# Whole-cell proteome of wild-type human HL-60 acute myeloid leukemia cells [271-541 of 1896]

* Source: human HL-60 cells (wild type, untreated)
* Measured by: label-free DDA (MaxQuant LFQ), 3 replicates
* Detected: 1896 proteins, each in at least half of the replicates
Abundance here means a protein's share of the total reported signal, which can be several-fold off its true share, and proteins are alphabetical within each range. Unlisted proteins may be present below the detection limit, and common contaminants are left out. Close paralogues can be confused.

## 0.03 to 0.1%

| gene name | protein name |
| --- | --- |
| ABCE1 | ATP-binding cassette sub-family E member 1 |
| ADK | Adenosine kinase |
| ADSS2 | Adenylosuccinate synthetase isozyme 2 |
| AIMP1 | Aminoacyl tRNA synthase complex-interacting multifunctional protein 1 |
| ANP32E | Acidic leucine-rich nuclear phosphoprotein 32 family member E |
| ANXA11 | Annexin A11 |
| APEH | Acylamino-acid-releasing enzyme |
| APRT | Adenine phosphoribosyltransferase |
| ARPC1B | Actin-related protein 2/3 complex subunit 1B |
| ARPC5 | Actin-related protein 2/3 complex subunit 5 |
| ATP2A2 | Sarcoplasmic/endoplasmic reticulum calcium ATPase 2 |
| ATP5PO | ATP synthase peripheral stalk subunit OSCP, mitochondrial |
| ATRIP | ATR-interacting protein |
| BASP1 | Brain acid soluble protein 1 |
| BSG | Basigin |
| C1QBP | Complement component 1 Q subcomponent-binding protein, mitochondrial |
| CACYBP | Calcyclin-binding protein |
| CAND1 | Cullin-associated NEDD8-dissociated protein 1 |
| CBX3 | Chromobox protein homolog 3 |
| CDC42 | Cell division control protein 42 homolog |
| CDK1 | Cyclin-dependent kinase 1 |
| CHD4 | Chromodomain-helicase-DNA-binding protein 4 |
| COPA | Coatomer subunit alpha |
| COTL1 | Coactosin-like protein |
| CS | Citrate synthase, mitochondrial |
| CTSG | Cathepsin G |
| CYRIB | CYFIP-related Rac1 interactor B |
| DAD1 | Dolichyl-diphosphooligosaccharide--protein glycosyltransferase subunit DAD1 |
| DDX1 | ATP-dependent RNA helicase DDX1 |
| DDX18 | ATP-dependent RNA helicase DDX18 |
| DDX3X/DDX3Y | ATP-dependent RNA helicase DDX3X |
| DDX5 | Probable ATP-dependent RNA helicase DDX5 |
| DDX6 | Probable ATP-dependent RNA helicase DDX6 |
| DEK | Protein DEK |
| DHX15 | ATP-dependent RNA helicase DHX15 |
| DLAT | Dihydrolipoyllysine-residue acetyltransferase component of pyruvate dehydrogenase complex, mitochondrial |
| DLD | Dihydrolipoyl dehydrogenase, mitochondrial |
| DPP3 | Dipeptidyl peptidase 3 |
| DRG1 | Developmentally-regulated GTP-binding protein 1 |
| ECH1 | Delta(3,5)-Delta(2,4)-dienoyl-CoA isomerase, mitochondrial |
| EFTUD2 | 116 kDa U5 small nuclear ribonucleoprotein component |
| EIF2S3/EIF2S3B | Eukaryotic translation initiation factor 2 subunit 3 |
| EIF3A | Eukaryotic translation initiation factor 3 subunit A |
| EIF3B | Eukaryotic translation initiation factor 3 subunit B |
| EIF4A3 | Eukaryotic initiation factor 4A-III |
| EIF4G1 | Eukaryotic translation initiation factor 4 gamma 1 |
| EIF4H | Eukaryotic translation initiation factor 4H |
| EIF5A/EIF5AL1 | Eukaryotic translation initiation factor 5A-1 |
| EIF5B | Eukaryotic translation initiation factor 5B |
| ELAVL1 | ELAV-like protein 1 |
| ERH | Enhancer of rudimentary homolog |
| ESD | S-formylglutathione hydrolase |
| ETFA | Electron transfer flavoprotein subunit alpha, mitochondrial |
| ETFB | Electron transfer flavoprotein subunit beta |
| FARSA | Phenylalanine--tRNA ligase alpha subunit |
| FARSB | Phenylalanine--tRNA ligase beta subunit |
| FBL | rRNA 2'-O-methyltransferase fibrillarin |
| FDPS | Farnesyl pyrophosphate synthase |
| FEN1 | Flap endonuclease 1 |
| FH | Fumarate hydratase, mitochondrial |
| FKBP4 | Peptidyl-prolyl cis-trans isomerase FKBP4 |
| FUBP1 | Far upstream element-binding protein 1 |
| FUS | RNA-binding protein FUS |
| G6PD | Glucose-6-phosphate 1-dehydrogenase |
| GARS1 | Glycine--tRNA ligase |
| GCN1 | Stalled ribosome sensor GCN1 |
| GLRX3 | Glutaredoxin-3 |
| GLUD1 | Glutamate dehydrogenase 1, mitochondrial |
| GMPS | GMP synthase [glutamine-hydrolyzing] |
| GOT2 | Aspartate aminotransferase, mitochondrial |
| GSTO1 | Glutathione S-transferase omega-1 |
| GTF2I | General transcription factor II-I |
| HADHB | Trifunctional enzyme subunit beta, mitochondrial |
| HCFC1 | Host cell factor 1 |
| HLA-B | HLA class I histocompatibility antigen, B alpha chain |
| HMGB2 | High mobility group protein B2 |
| HMGCS1 | Hydroxymethylglutaryl-CoA synthase, cytoplasmic |
| HNRNPDL | Heterogeneous nuclear ribonucleoprotein D-like |
| HNRNPF | Heterogeneous nuclear ribonucleoprotein F |
| HNRNPL | Heterogeneous nuclear ribonucleoprotein L |
| HPRT1 | Hypoxanthine-guanine phosphoribosyltransferase |
| HSD17B10 | 3-hydroxyacyl-CoA dehydrogenase type-2 |
| HSPH1 | Heat shock protein 105 kDa |
| IDH2 | Isocitrate dehydrogenase [NADP], mitochondrial |
| IPO5 | Importin-5 |
| KARS1 | Lysine--tRNA ligase |
| KIF11 | Kinesin-like protein KIF11 |
| KPNA2 | Importin subunit alpha-1 |
| LAP3 | Cytosol aminopeptidase |
| LBR | Delta(14)-sterol reductase LBR |
| LMAN1 | Protein ERGIC-53 |
| LONP1 | Lon protease homolog, mitochondrial |
| LPCAT2 | Lysophosphatidylcholine acyltransferase 2 |
| LRRC59 | Leucine-rich repeat-containing protein 59 |
| MACROH2A1 | Core histone macro-H2A.1 |
| MAGOHB/MAGOH | Protein mago nashi homolog 2 |
| MAN2B1 | Lysosomal alpha-mannosidase |
| MARS1 | Methionine--tRNA ligase, cytoplasmic |
| MAT2A | S-adenosylmethionine synthase isoform type-2 |
| MAT2B | Methionine adenosyltransferase 2 subunit beta |
| MATR3 | Matrin-3 |
| ME2 | NAD-dependent malic enzyme, mitochondrial |
| MYL12A/MYL12B/MYL9 | Myosin regulatory light chain 12A |
| MYO1G | Unconventional myosin-Ig |
| NACA | Nascent polypeptide-associated complex subunit alpha |
| NAP1L1 | Nucleosome assembly protein 1-like 1 |
| NASP | Nuclear autoantigenic sperm protein |
| NNT | NAD(P) transhydrogenase, mitochondrial |
| NONO | Non-POU domain-containing octamer-binding protein |
| NOP2 | 28S rRNA (cytosine(4447)-C(5))-methyltransferase |
| NOP56 | Nucleolar protein 56 |
| NOP58 | Nucleolar protein 58 |
| NUDC | Nuclear migration protein nudC |
| NUDT21 | Cleavage and polyadenylation specificity factor subunit 5 |
| NUP210 | Nuclear pore membrane glycoprotein 210 |
| OLA1 | Obg-like ATPase 1 |
| PCBP2 | Poly(rC)-binding protein 2 |
| PDCD6IP | Programmed cell death 6-interacting protein |
| PGM2 | Phosphopentomutase |
| PLIN3 | Perilipin-3 |
| PNP | Purine nucleoside phosphorylase |
| PPP1CC | Serine/threonine-protein phosphatase PP1-gamma catalytic subunit |
| PPP2R1A | Serine/threonine-protein phosphatase 2A 65 kDa regulatory subunit A alpha isoform |
| PRDX2 | Peroxiredoxin-2 |
| PRDX3 | Thioredoxin-dependent peroxide reductase, mitochondrial |
| PRDX5 | Peroxiredoxin-5, mitochondrial |
| PRMT1 | Protein arginine N-methyltransferase 1 |
| PRMT5 | Protein arginine N-methyltransferase 5 |
| PRPF19 | Pre-mRNA-processing factor 19 |
| PSAT1 | Phosphoserine aminotransferase |
| PSMA5 | Proteasome subunit alpha type-5 |
| PSMA7/PSMA8 | Proteasome subunit alpha type-7 |
| PSMC3 | 26S proteasome regulatory subunit 6A |
| PSMD11 | 26S proteasome non-ATPase regulatory subunit 11 |
| PSMD3 | 26S proteasome non-ATPase regulatory subunit 3 |
| PTGES3 | Prostaglandin E synthase 3 |
| PYGL | Glycogen phosphorylase, liver form |
| QARS1 | Glutamine--tRNA ligase |
| RAB11B/RAB11A | Ras-related protein Rab-11B |
| RAB1B | Ras-related protein Rab-1B |
| RARS1 | Arginine--tRNA ligase, cytoplasmic |
| RBMX/RBMXL1 | RNA-binding motif protein, X chromosome |
| RCC2 | Protein RCC2 |
| RHOA | Transforming protein RhoA |
| RNH1 | Ribonuclease inhibitor |
| RPL10 | Large ribosomal subunit protein uL16 |
| RPL13 | Large ribosomal subunit protein eL13 |
| RPL13A | Large ribosomal subunit protein uL13 |
| RPL15 | Large ribosomal subunit protein eL15 |
| RPL18A | Large ribosomal subunit protein eL20 |
| RPL19 | Large ribosomal subunit protein eL19 |
| RPL23 | Large ribosomal subunit protein uL14 |
| RPL30 | Large ribosomal subunit protein eL30 |
| RPL35 | Large ribosomal subunit protein uL29 |
| RPL36 | Large ribosomal subunit protein eL36 |
| RPL5 | Large ribosomal subunit protein uL18 |
| RPL8 | Large ribosomal subunit protein uL2 |
| RPLP1 | Large ribosomal subunit protein P1 |
| RPS10/RPS10P5 | Small ribosomal subunit protein eS10 |
| RPS17 | Small ribosomal subunit protein eS17 |
| RPS28 | Small ribosomal subunit protein eS28 |
| RPS5 | Small ribosomal subunit protein uS7 |
| RSL1D1 | Ribosomal L1 domain-containing protein 1 |
| RTCB | RNA-splicing ligase RtcB homolog |
| SEPTIN2 | Septin-2 |
| SEPTIN6 | Septin-6 |
| SERBP1 | SERPINE1 mRNA-binding protein 1 |
| SERPINB1 | Leukocyte elastase inhibitor |
| SF3A1 | Splicing factor 3A subunit 1 |
| SF3B2 | Splicing factor 3B subunit 2 |
| SF3B3 | Splicing factor 3B subunit 3 |
| SLC25A3 | Solute carrier family 25 member 3 |
| SLC3A2 | Amino acid transporter heavy chain SLC3A2 |
| SMC1A | Structural maintenance of chromosomes protein 1A |
| SNRPD2 | Small nuclear ribonucleoprotein Sm D2 |
| SNRPE | Small nuclear ribonucleoprotein E |
| SNU13 | NHP2-like protein 1 |
| SPTAN1 | Spectrin alpha chain, non-erythrocytic 1 |
| SPTBN1 | Spectrin beta chain, non-erythrocytic 1 |
| SRM | Spermidine synthase |
| SRP14 | Signal recognition particle 14 kDa protein |
| SRPRB | Signal recognition particle receptor subunit beta |
| SRRM2 | Serine/arginine repetitive matrix protein 2 |
| SRSF1 | Serine/arginine-rich splicing factor 1 |
| SRSF7 | Serine/arginine-rich splicing factor 7 |
| ST13/ST13P4/ST13P5 | Hsc70-interacting protein |
| STIP1 | Stress-induced-phosphoprotein 1 |
| STOML2 | Stomatin-like protein 2, mitochondrial |
| STT3A | Dolichyl-diphosphooligosaccharide--protein glycosyltransferase subunit STT3A |
| SUB1 | Activated RNA polymerase II transcriptional coactivator p15 |
| TARS1 | Threonine--tRNA ligase 1, cytoplasmic |
| TMPO | Lamina-associated polypeptide 2, isoforms beta/gamma |
| TOP2A | DNA topoisomerase 2-alpha |
| TOP2B | DNA topoisomerase 2-beta |
| TRAP1 | Heat shock protein 75 kDa, mitochondrial |
| TSN | Translin |
| TUBA1A/TUBA3D/TUBA3C/… | Tubulin alpha-1A chain |
| TUBA4A | Tubulin alpha-4A chain |
| TXNDC5 | Thioredoxin domain-containing protein 5 |
| TXNL1 | Thioredoxin-like protein 1 |
| U2AF2 | Splicing factor U2AF 65 kDa subunit |
| UBE2L3/UBE2L5 | Ubiquitin-conjugating enzyme E2 L3 |
| UBE2N/UBE2NL | Ubiquitin-conjugating enzyme E2 N |
| UGGT1 | UDP-glucose:glycoprotein glucosyltransferase 1 |
| UNC13D | Protein unc-13 homolog D |
| UPF1 | Regulator of nonsense transcripts 1 |
| UQCRC1 | Cytochrome b-c1 complex subunit 1, mitochondrial |
| VAT1 | Synaptic vesicle membrane protein VAT-1 homolog |
| VCL | Vinculin |
| VDAC3 | Non-selective voltage-gated ion channel VDAC3 |
| VPS16 | Vacuolar protein sorting-associated protein 16 homolog |
| VPS35 | Vacuolar protein sorting-associated protein 35 |
| WARS1 | Tryptophan--tRNA ligase, cytoplasmic |
| WDR1 | WD repeat-containing protein 1 |
| XPO1 | Exportin-1 |
| YWHAH | 14-3-3 protein eta |
| YWHAQ | 14-3-3 protein theta |

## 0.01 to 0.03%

| symbol | protein |
| --- | --- |
| ACAD9 | Complex I assembly factor ACAD9, mitochondrial |
| ACO2 | Aconitate hydratase, mitochondrial |
| ACTN1 | Alpha-actinin-1 |
| AIFM1 | Apoptosis-inducing factor 1, mitochondrial |
| AKR1A1 | Aldo-keto reductase family 1 member A1 |
| ANP32B | Acidic leucine-rich nuclear phosphoprotein 32 family member B |
| AP1B1 | AP-1 complex subunit beta-1 |
| ARHGEF2 | Rho guanine nucleotide exchange factor 2 |
| CCAR2 | Cell cycle and apoptosis regulator protein 2 |
| CHCHD3 | MICOS complex subunit MIC19 |
| COMT | Catechol O-methyltransferase |
| COPB1 | Coatomer subunit beta |
| DDB1 | DNA damage-binding protein 1 |
| EIF2S1 | Eukaryotic translation initiation factor 2 subunit 1 |
| EIF3D | Eukaryotic translation initiation factor 3 subunit D |
| EIF3G | Eukaryotic translation initiation factor 3 subunit G |
| EIF3L | Eukaryotic translation initiation factor 3 subunit L |
| ERO1A | ERO1-like protein alpha |
| HNRNPUL1 | Heterogeneous nuclear ribonucleoprotein U-like protein 1 |
| IGF2BP1 | Insulin-like growth factor 2 mRNA-binding protein 1 |
| KHDRBS1 | KH domain-containing, RNA-binding, signal transduction-associated protein 1 |
| LAMP2 | Lysosome-associated membrane glycoprotein 2 |
| MGST1 | Microsomal glutathione S-transferase 1 |
| MSH6 | DNA mismatch repair protein Msh6 |
| MTDH | Protein LYRIC |
| NAMPT | Nicotinamide phosphoribosyltransferase |
| NAPA | Alpha-soluble NSF attachment protein |
| PRDX4 | Peroxiredoxin-4 |
| PSMA2 | Proteasome subunit alpha type-2 |
| PSMB1 | Proteasome subunit beta type-1 |
| PSMC2 | 26S proteasome regulatory subunit 7 |
| PSMD12 | 26S proteasome non-ATPase regulatory subunit 12 |
| PUF60 | Poly(U)-binding-splicing factor PUF60 |
| RAB6A/RAB6B | Ras-related protein Rab-6A |
| RCC1 | Regulator of chromosome condensation |
| RPL31 | Large ribosomal subunit protein eL31 |
| RPS26/RPS26P11 | Small ribosomal subunit protein eS26 |
| SLC25A10 | Mitochondrial dicarboxylate carrier |
| SMC3 | Structural maintenance of chromosomes protein 3 |
| SNRNP70 | U1 small nuclear ribonucleoprotein 70 kDa |
| SNRPA1 | U2 small nuclear ribonucleoprotein A' |
| SRSF2 | Serine/arginine-rich splicing factor 2 |
| SSR1 | Translocon-associated protein subunit alpha |
| SSR4 | Translocon-associated protein subunit delta |
| STRAP | Serine-threonine kinase receptor-associated protein |
| SURF4 | Surfeit locus protein 4 |
| TOP1 | DNA topoisomerase 1 |
| TTLL12 | Tubulin--tyrosine ligase-like protein 12 |
| UBA2 | SUMO-activating enzyme subunit 2 |
| UBE2K | Ubiquitin-conjugating enzyme E2 K |
| UQCRC2 | Cytochrome b-c1 complex subunit 2, mitochondrial |
| USP14 | Ubiquitin carboxyl-terminal hydrolase 14 |
| USP5 | Ubiquitin carboxyl-terminal hydrolase 5 |
| VAMP8 | Vesicle-associated membrane protein 8 |